Staphylococcus aureus NWMN_2422 – D-isomer specific 2-hydroxyacid dehydrogenase family protein

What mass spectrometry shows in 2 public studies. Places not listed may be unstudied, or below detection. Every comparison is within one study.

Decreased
nanopillar surface NW-850-5 vs smooth titanium control surface [Staphylococcus aureus Newman cells recovered from titanium discs after 24 h]: 1.8x (n=3)
crizotinib (0.5x MIC, 1 h) vs untreated [S. aureus Newman cultured in TSB]: 3.1x (n=3)
crizotinib (0.5x MIC, 2 h) vs untreated [S. aureus Newman cultured in TSB]: 13x (n=3)